BT_3856 DUF3823 domain-containing protein, Bacteroides thetaiotaomicron

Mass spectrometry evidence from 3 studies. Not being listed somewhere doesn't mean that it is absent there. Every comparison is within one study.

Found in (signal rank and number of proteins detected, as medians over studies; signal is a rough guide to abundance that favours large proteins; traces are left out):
- cultured cells  rank 1000 of 2200 (1 study)

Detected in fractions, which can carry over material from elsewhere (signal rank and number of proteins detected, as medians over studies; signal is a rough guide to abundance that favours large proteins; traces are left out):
- cultured cells, outer membrane vesicles  rank 120 of 760 (1 study)

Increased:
- yeast protein vs glucose as sole carbon source [Bacteroides thetaiotaomicron VPI-5482 cultures in minimal medium]: quantified only in Yeast protein (n=3)
- ppGpp0 in rokA deletion vs rokA deletion alone [whole cells of Bacteroides thetaiotaomicron VPI-5482]: 1.6x (n=5)

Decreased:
- egg-white protein vs yeast protein as sole carbon source [Bacteroides thetaiotaomicron VPI-5482 cultures in minimal medium]: quantified only in Yeast protein (n=4)
- glucose-6-phosphate dehydrogenase (BT1221) deletion vs wild type [outer membrane vesicles from cultures of Bacteroides thetaiotaomicron VPI-5482]: 4.3x (n=5)
- BT1221 (G6PDH) deletion vs wild type [whole cells of Bacteroides thetaiotaomicron VPI-5482]: 1.7x (n=6)
- rokA (glucokinase) deletion vs wild type [whole cells of Bacteroides thetaiotaomicron VPI-5482]: 3x (n=5)
- rokA deletion in ppGpp0 background vs ppGpp0 alone [whole cells of Bacteroides thetaiotaomicron VPI-5482]: 1.6x (n=6)